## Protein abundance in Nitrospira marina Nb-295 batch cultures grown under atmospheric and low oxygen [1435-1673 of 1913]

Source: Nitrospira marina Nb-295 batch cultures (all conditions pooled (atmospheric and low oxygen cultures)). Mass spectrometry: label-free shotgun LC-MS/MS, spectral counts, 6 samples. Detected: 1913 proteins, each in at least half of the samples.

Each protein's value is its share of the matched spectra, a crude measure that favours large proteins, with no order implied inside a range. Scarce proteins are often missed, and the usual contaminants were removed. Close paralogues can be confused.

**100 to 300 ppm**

| Id | Description |
| --- | --- |
| 2597406824 | LX98DRAFT_0345 PAS domain S-box |
| 2597406840 | LX98DRAFT_0361 Predicted redox protein, regulator of disulfide bond formation |
| 2597406956 | LX98DRAFT_0477 hypothetical protein |
| 2597406961 | LX98DRAFT_0482 large conductance mechanosensitive channel protein |
| 2597406998 | LX98DRAFT_0519 hypothetical protein |
| 2597407068 | LX98DRAFT_0589 hypothetical protein |
| 2597407165 | LX98DRAFT_0686 protein translocase subunit secF |
| 2597407212 | LX98DRAFT_0733 ABC-type polysaccharide/polyol phosphate export systems, permease component |
| 2597407368 | LX98DRAFT_0889 Glyoxalase/Bleomycin resistance protein/Dioxygenase superfamily |
| 2597407843 | LX98DRAFT_1364 copper-(or silver)-translocating P-type ATPase |
| 2597408009 | LX98DRAFT_1530 Sulfite oxidase and related enzymes |
| 2597408146 | LX98DRAFT_1667 hypothetical protein |
| 2597408158 | LX98DRAFT_1679 23S rRNA (uracil-5-)-methyltransferase RumA |
| 2597408168 | LX98DRAFT_1689 Type I restriction-modification system methyltransferase subunit |
| 2597408497 | LX98DRAFT_2018 probable extracellular repeat, HAF family |
| 2597408668 | LX98DRAFT_2189 4-alpha-glucanotransferase |
| 2597408688 | LX98DRAFT_2209 2-C-methyl-D-erythritol 2,4-cyclodiphosphate synthase (EC 4.6.1.12) |
| 2597409171 | LX98DRAFT_2692 ABC-type dipeptide/oligopeptide/nickel transport systems, permease components |
| 2597409177 | LX98DRAFT_2698 PAS domain S-box |
| 2597409241 | LX98DRAFT_2762 Short-chain dehydrogenases of various substrate specificities |
| 2597409754 | LX98DRAFT_3275 riboflavin kinase/FMN adenylyltransferase |
| 2597409804 | LX98DRAFT_3325 Clostripain family |
| 2597409861 | LX98DRAFT_3382 Uncharacterized protein conserved in bacteria |
| 2597409999 |  |
| 2597410188 | LX98DRAFT_3709 Predicted molecular chaperone distantly related to HSP70-fold metalloproteases |
| 2597410258 | LX98DRAFT_3779 Response regulators consisting of a CheY-like receiver domain and a winged-helix DNA-binding domain |
| 2597410337 | LX98DRAFT_3858 TIGR00300 family protein |
| 2597410347 | LX98DRAFT_3868 Dehydrogenases with different specificities (related to short-chain alcohol dehydrogenases) |
| 2597410568 | LX98DRAFT_4089 Protoporphyrinogen oxidase |
| 2597410580 | LX98DRAFT_4101 Predicted dehydrogenases and related proteins |
| 2597410623 | LX98DRAFT_4144 Uracil-DNA glycosylase |
| 2597410677 | LX98DRAFT_4198 Fatty-acid desaturase |

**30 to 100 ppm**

| Gene or accession | Protein name |
| --- | --- |
| 2597406486 | LX98DRAFT_0007 Uncharacterized conserved protein |
| 2597406590 | LX98DRAFT_0111 Anthranilate phosphoribosyltransferase |
| 2597406605 | LX98DRAFT_0126 Spermidine synthase |
| 2597406634 | LX98DRAFT_0155 Bacterial regulatory proteins, luxR family |
| 2597406650 | LX98DRAFT_0171 Protein-disulfide isomerase |
| 2597406654 | LX98DRAFT_0175 hypothetical protein |
| 2597406655 | LX98DRAFT_0176 hypothetical protein |
| 2597406664 | LX98DRAFT_0185 hypothetical protein |
| 2597406679 | LX98DRAFT_0200 Amidases related to nicotinamidase |
| 2597406692 | LX98DRAFT_0213 hypothetical protein |
| 2597406709 | LX98DRAFT_0230 hypothetical protein |
| 2597406740 | LX98DRAFT_0261 DNA-3-methyladenine glycosylase (3mg) |
| 2597406753 | LX98DRAFT_0274 N-methylhydantoinase A/acetone carboxylase, beta subunit |
| 2597406762 | LX98DRAFT_0283 hypothetical protein |
| 2597406775 | LX98DRAFT_0296 Uncharacterized conserved protein |
| 2597406786 | LX98DRAFT_0307 hypothetical protein |
| 2597406790 | LX98DRAFT_0311 RND family efflux transporter, MFP subunit |
| 2597406791 | LX98DRAFT_0312 Cation/multidrug efflux pump |
| 2597406797 | LX98DRAFT_0318 23S rRNA m(2)A-2503 methyltransferase (EC 2.1.1.192) |
| 2597406807 | LX98DRAFT_0328 L-aspartate oxidase (EC 1.4.3.16) |
| 2597406817 | LX98DRAFT_0338 2-amino-4-hydroxy-6-hydroxymethyldihydropteridine diphosphokinase |
| 2597406827 | LX98DRAFT_0348 hypothetical protein |
| 2597406900 | LX98DRAFT_0421 Recombination protein MgsA |
| 2597406912 | LX98DRAFT_0433 Uncharacterized protein conserved in bacteria |
| 2597406916 | LX98DRAFT_0437 ribosome-binding factor A |
| 2597406924 | LX98DRAFT_0445 tRNA threonylcarbamoyl adenosine modification protein YjeE |
| 2597406958 | LX98DRAFT_0479 Transcriptional regulator containing PAS, AAA-type ATPase, and DNA-binding domains |
| 2597406967 | LX98DRAFT_0488 hypothetical protein |
| 2597406981 | LX98DRAFT_0502 Bacterial SH3 domain |
| 2597406983 | LX98DRAFT_0504 Protein of unknown function (DUF1318) |
| 2597407017 | LX98DRAFT_0538 Pup-ligase protein |
| 2597407028 | LX98DRAFT_0549 Membrane-bound metallopeptidase |
| 2597407030 | LX98DRAFT_0551 cell division ATP-binding protein FtsE |
| 2597407054 | LX98DRAFT_0575 Endonuclease/Exonuclease/phosphatase family |
| 2597407061 | LX98DRAFT_0582 Cytochrome c biogenesis factor |
| 2597407062 | LX98DRAFT_0583 Uncharacterized protein involved in biosynthesis of c-type cytochromes |
| 2597407066 | LX98DRAFT_0587 Cytochrome c-type biogenesis protein CcmE |
| 2597407067 | LX98DRAFT_0588 heme exporter protein CcmC |
| 2597407074 | LX98DRAFT_0595 UDP-galactose 4-epimerase (EC 5.1.3.2) |
| 2597407085 | LX98DRAFT_0606 Response regulator receiver domain |
| 2597407101 | LX98DRAFT_0622 hypothetical protein |
| 2597407102 | LX98DRAFT_0623 Methyltransferase domain |
| 2597407143 | LX98DRAFT_0664 Highly conserved protein containing a thioredoxin domain |
| 2597407187 | LX98DRAFT_0708 hypothetical protein |
| 2597407218 | LX98DRAFT_0739 Glycosyltransferase |
| 2597407228 | LX98DRAFT_0749 Right handed beta helix region |
| 2597407230 | LX98DRAFT_0751 Glycosyl transferases group 1/Glycosyl transferase 4-like domain |
| 2597407233 | LX98DRAFT_0754 Methyltransferase domain |
| 2597407250 | LX98DRAFT_0771 hypothetical protein |
| 2597407304 | LX98DRAFT_0825 Predicted phosphohydrolases |
| 2597407322 | LX98DRAFT_0843 Inorganic pyrophosphatase |
| 2597407325 | LX98DRAFT_0846 PAS domain S-box |
| 2597407360 | LX98DRAFT_0881 pyruvate dehydrogenase E1 component, alpha subunit |
| 2597407371 | LX98DRAFT_0892 Transcriptional regulator containing GAF, AAA-type ATPase, and DNA binding domains |
| 2597407388 | LX98DRAFT_0909 UDP-N-acetylglucosamine 2-epimerase |
| 2597407390 | LX98DRAFT_0911 Glycosyltransferase |
| 2597407395 | LX98DRAFT_0916 Uncharacterized protein conserved in bacteria |
| 2597407444 | LX98DRAFT_0965 Polysaccharide biosynthesis/export protein |
| 2597407510 | LX98DRAFT_1031 Signal transduction histidine kinase |
| 2597407535 | LX98DRAFT_1056 farnesyl-diphosphate farnesyltransferase (EC 2.5.1.21) |
| 2597407557 | LX98DRAFT_1078 hypothetical protein |
| 2597407575 | LX98DRAFT_1096 Pyrroloquinoline quinone (Coenzyme PQQ) biosynthesis protein C |
| 2597407576 | LX98DRAFT_1097 CBS domain |
| 2597407588 | LX98DRAFT_1109 Uncharacterized protein conserved in bacteria |
| 2597407653 | LX98DRAFT_1174 ADP-ribose pyrophosphatase |
| 2597407657 | LX98DRAFT_1178 hypothetical protein |
| 2597407668 | LX98DRAFT_1189 hypothetical protein |
| 2597407669 | LX98DRAFT_1190 UDP-3-O-[3-hydroxymyristoyl] N-acetylglucosamine deacetylase (EC 3.5.1.108) |
| 2597407676 | LX98DRAFT_1197 orotate phosphoribosyltransferase (EC 2.4.2.10) |
| 2597407677 | LX98DRAFT_1198 hypothetical protein |
| 2597407720 | LX98DRAFT_1241 Acetyltransferase (GNAT) domain |
| 2597407728 | LX98DRAFT_1249 SmpA / OmlA family |
| 2597407770 | LX98DRAFT_1291 hypothetical protein |
| 2597407790 | LX98DRAFT_1311 hypothetical protein |
| 2597407792 | LX98DRAFT_1313 Acyl carrier protein |
| 2597407793 | LX98DRAFT_1314 beta-ketoacyl-acyl-carrier-protein synthase II |
| 2597407794 | LX98DRAFT_1315 cyanase |
| 2597407841 | LX98DRAFT_1362 Helicase conserved C-terminal domain/SNF2 family N-terminal domain |
| 2597407888 | LX98DRAFT_1409 Uncharacterized protein involved in outer membrane biogenesis |
| 2597407895 | LX98DRAFT_1416 efflux transporter, outer membrane factor (OMF) lipoprotein, NodT family |
| 2597407919 | LX98DRAFT_1440 Mg2+ and Co2+ transporters |
| 2597407956 | LX98DRAFT_1477 Protein of unknown function (DUF3313) |
| 2597407964 | LX98DRAFT_1485 Zn-dependent hydrolases, including glyoxylases |
| 2597408027 | LX98DRAFT_1548 efflux transporter, outer membrane factor (OMF) lipoprotein, NodT family |
| 2597408054 | LX98DRAFT_1575 DNA repair protein RadA |
| 2597408063 | LX98DRAFT_1584 transcriptional regulator of molybdate metabolism, XRE family |
| 2597408068 | LX98DRAFT_1589 MoaD family protein, archaeal |
| 2597408082 | LX98DRAFT_1603 hypothetical protein |
| 2597408083 | LX98DRAFT_1604 FHA domain protein |
| 2597408122 | LX98DRAFT_1643 LPP20 lipoprotein |
| 2597408124 | LX98DRAFT_1645 Transglycosylase SLT domain/FHA domain |
| 2597408145 | LX98DRAFT_1666 Phytoene/squalene synthetase |
| 2597408149 | LX98DRAFT_1670 L-alanine dehydrogenase (EC 1.4.1.1) |
| 2597408156 | LX98DRAFT_1677 PAS domain S-box |
| 2597408167 | LX98DRAFT_1688 Type I site-specific restriction-modification system, R (restriction) subunit and related helicases |
| 2597408199 | LX98DRAFT_1720 hypothetical protein |
| 2597408200 | LX98DRAFT_1721 hypothetical protein |
| 2597408219 | LX98DRAFT_1740 hypothetical protein |
| 2597408247 | LX98DRAFT_1768 AsmA family/AsmA-like C-terminal region |
| 2597408255 | LX98DRAFT_1776 Beta-propeller domains of methanol dehydrogenase type |
| 2597408274 | LX98DRAFT_1795 ABC-type multidrug transport system, ATPase component |
| 2597408296 | LX98DRAFT_1817 Protein of unknown function (DUF971) |
| 2597408298 | LX98DRAFT_1819 DEAD/DEAH box helicase |
| 2597408308 | LX98DRAFT_1829 Predicted transmembrane sensor domain |
| 2597408312 | LX98DRAFT_1833 Uncharacterized conserved protein |
| 2597408338 | LX98DRAFT_1859 hypothetical protein |
| 2597408361 | LX98DRAFT_1882 Signal transduction histidine kinase |
| 2597408375 | LX98DRAFT_1896 NusB antitermination factor |
| 2597408425 | LX98DRAFT_1946 EAL domain |
| 2597408466 | LX98DRAFT_1987 hypothetical protein |
| 2597408471 | LX98DRAFT_1992 Nitrous oxidase accessory protein |
| 2597408474 | LX98DRAFT_1995 tRNA sulfurtransferase ThiI |
| 2597408485 | LX98DRAFT_2006 Truncated hemoglobins |
| 2597408496 | LX98DRAFT_2017 Protein of unknown function (DUF3365) |
| 2597408532 | LX98DRAFT_2053 Acyl-CoA dehydrogenases |
| 2597408535 | LX98DRAFT_2056 DnaJ domain |
| 2597408562 | LX98DRAFT_2083 hypothetical protein |
| 2597408566 | LX98DRAFT_2087 hypothetical protein |
| 2597408576 |  |
| 2597408579 | LX98DRAFT_2100 nicotinate-nucleotide pyrophosphorylase [carboxylating] (EC 2.4.2.19) |
| 2597408585 | LX98DRAFT_2106 RNA methyltransferase, RsmE family |
| 2597408596 | LX98DRAFT_2117 hypothetical protein |
| 2597408616 | LX98DRAFT_2137 Predicted glutamine amidotransferases |
| 2597408637 | LX98DRAFT_2158 cAMP-binding proteins - catabolite gene activator and regulatory subunit of cAMP-dependent protein kinases |
| 2597408648 | LX98DRAFT_2169 Cation/multidrug efflux pump |
| 2597408650 | LX98DRAFT_2171 efflux transporter, outer membrane factor (OMF) lipoprotein, NodT family |
| 2597408658 | LX98DRAFT_2179 acetolactate synthase, large subunit (EC 2.2.1.6) |
| 2597408662 | LX98DRAFT_2183 hypothetical protein |
| 2597408666 | LX98DRAFT_2187 CBS domain/MgtE intracellular N domain |
| 2597408681 | LX98DRAFT_2202 hydrolase, TatD family |
| 2597408684 | LX98DRAFT_2205 tRNA pseudouridine(38-40) synthase |
| 2597408694 | LX98DRAFT_2215 3-deoxy-D-manno-octulosonate 8-phosphate phosphatase, YrbI family |
| 2597408720 | LX98DRAFT_2241 ADP-heptose:LPS heptosyltransferase |
| 2597408846 | LX98DRAFT_2367 molybdenum cofactor biosynthesis protein MoaC |
| 2597408851 | LX98DRAFT_2372 Uncharacterized protein conserved in bacteria (DUF2248) |
| 2597408861 | LX98DRAFT_2382 adenosylcobinamide kinase (EC 2.7.1.156)/adenosylcobinamide-phosphate guanylyltransferase (EC 2.7.7.62) |
| 2597408887 | LX98DRAFT_2408 Transglutaminase-like enzymes, putative cysteine proteases |
| 2597408888 | LX98DRAFT_2409 phosphate binding protein |
| 2597408925 | LX98DRAFT_2446 Methylase of chemotaxis methyl-accepting proteins |
| 2597408984 | LX98DRAFT_2505 Repeat domain in Vibrio, Colwellia, Bradyrhizobium and Shewanella |
| 2597409061 | LX98DRAFT_2582 Uncharacterized conserved protein |
| 2597409070 | LX98DRAFT_2591 PAS domain S-box |
| 2597409078 | LX98DRAFT_2599 Gluconolactonase |
| 2597409102 | LX98DRAFT_2623 hypothetical protein |
| 2597409186 | LX98DRAFT_2707 transcriptional regulator NrdR |
| 2597409200 | LX98DRAFT_2721 hypothetical protein |
| 2597409236 | LX98DRAFT_2757 BNR/Asp-box repeat |
| 2597409274 | LX98DRAFT_2795 Predicted nucleotidyltransferase |
| 2597409330 | LX98DRAFT_2851 ATPase, P-type (transporting), HAD superfamily, subfamily IC |
| 2597409338 | LX98DRAFT_2859 5-(carboxyamino)imidazole ribonucleotide synthase |
| 2597409360 | LX98DRAFT_2881 Uncharacterized conserved protein |
| 2597409429 | LX98DRAFT_2950 Pyruvate:ferredoxin oxidoreductase and related 2-oxoacid:ferredoxin oxidoreductases, beta subunit |
| 2597409443 | LX98DRAFT_2964 Signal transduction histidine kinase |
| 2597409456 | LX98DRAFT_2977 hypothetical protein |
| 2597409496 | LX98DRAFT_3017 Uncharacterized conserved protein |
| 2597409498 | LX98DRAFT_3019 DNA polymerase III, delta' subunit |
| 2597409501 | LX98DRAFT_3022 Glycosyltransferase |
| 2597409520 | LX98DRAFT_3041 ABC-type polysaccharide/polyol phosphate transport system, ATPase component |
| 2597409547 | LX98DRAFT_3068 SpoIID/LytB domain |
| 2597409567 | LX98DRAFT_3088 Repeat domain in Vibrio, Colwellia, Bradyrhizobium and Shewanella |
| 2597409577 | LX98DRAFT_3098 proton-translocating NADH-quinone oxidoreductase, chain M |
| 2597409587 | LX98DRAFT_3108 NADH dehydrogenase subunit B (EC 1.6.5.3) |
| 2597409633 | LX98DRAFT_3154 Predicted membrane protein |
| 2597409662 | LX98DRAFT_3183 Glucoamylase and related glycosyl hydrolases |
| 2597409680 | LX98DRAFT_3201 Archaeal fructose-1,6-bisphosphatase and related enzymes of inositol monophosphatase family |
| 2597409684 | LX98DRAFT_3205 Lactate dehydrogenase and related dehydrogenases |
| 2597409701 | LX98DRAFT_3222 sorbitol ABC transporter ATP-binding protein/mannitol ABC transporter ATP-binding protein |
| 2597409759 | LX98DRAFT_3280 glutamyl-tRNA reductase (EC 1.2.1.70) |
| 2597409763 | LX98DRAFT_3284 Predicted redox protein, regulator of disulfide bond formation |
| 2597409776 | LX98DRAFT_3297 Predicted amidohydrolase |
| 2597409777 | LX98DRAFT_3298 hypothetical protein |
| 2597409785 | LX98DRAFT_3306 hypothetical protein |
| 2597409798 | LX98DRAFT_3319 glutamate 5-kinase (EC 2.7.2.11) |
| 2597409800 | LX98DRAFT_3321 ribosome silencing factor RsfS/YbeB/iojap |
| 2597409803 | LX98DRAFT_3324 FOG: WD40 repeat |
| 2597409830 | LX98DRAFT_3351 tRNA-N(6)-(isopentenyl)adenosine-37 thiotransferase enzyme MiaB |
| 2597409862 | LX98DRAFT_3383 Uncharacterized conserved protein |
| 2597409894 | LX98DRAFT_3415 Membrane-associated lipoprotein involved in thiamine biosynthesis |
| 2597409921 | LX98DRAFT_3442 ABC-type (unclassified) transport system, ATPase component |
| 2597410001 | LX98DRAFT_3522 acyl carrier protein |
| 2597410015 | LX98DRAFT_3536 4-diphosphocytidyl-2-C-methyl-D-erythritol kinase (EC 2.7.1.148) |
| 2597410027 | LX98DRAFT_3548 Uncharacterized protein conserved in bacteria |
| 2597410085 | LX98DRAFT_3606 Exodeoxyribonuclease VII large subunit (EC 3.1.11.6) |
| 2597410119 | LX98DRAFT_3640 hypothetical protein |
| 2597410139 | LX98DRAFT_3660 hypothetical protein |
| 2597410148 | LX98DRAFT_3669 hypothetical protein |
| 2597410186 | LX98DRAFT_3707 hypothetical protein |
| 2597410189 | LX98DRAFT_3710 Acetyltransferase (GNAT) domain |
| 2597410230 | LX98DRAFT_3751 Right handed beta helix region |
| 2597410260 | LX98DRAFT_3781 Phenylpropionate dioxygenase and related ring-hydroxylating dioxygenases, large terminal subunit |
| 2597410292 | LX98DRAFT_3813 NADH dehydrogenase subunit B (EC 1.6.5.3) |
| 2597410308 | LX98DRAFT_3829 Acyl-CoA synthetases (AMP-forming)/AMP-acid ligases II |
| 2597410329 | LX98DRAFT_3850 ABC-type polysaccharide/polyol phosphate export systems, permease component |
| 2597410333 | LX98DRAFT_3854 PAS domain S-box |
| 2597410338 | LX98DRAFT_3859 N-Dimethylarginine dimethylaminohydrolase |
| 2597410362 | LX98DRAFT_3883 pyruvate kinase |
| 2597410380 | LX98DRAFT_3901 hypothetical protein |
| 2597410408 | LX98DRAFT_3929 rod shape-determining protein MreC |
| 2597410489 | LX98DRAFT_4010 TIGR00299 family protein |
| 2597410511 | LX98DRAFT_4032 Response regulator containing CheY-like receiver, AAA-type ATPase, and DNA-binding domains |
| 2597410533 | LX98DRAFT_4054 glucose-inhibited division protein A |
| 2597410567 | LX98DRAFT_4088 Glycosyltransferases, probably involved in cell wall biogenesis |
| 2597410579 | LX98DRAFT_4100 hypothetical protein |
| 2597410647 | LX98DRAFT_4168 Protein of unknown function (DUF2628)/zinc-ribbon domain |
| 2597410648 | LX98DRAFT_4169 hypothetical protein |
| 2597410717 | LX98DRAFT_4238 exodeoxyribonuclease III |
| 2597410732 | LX98DRAFT_4253 Cytochrome P450 |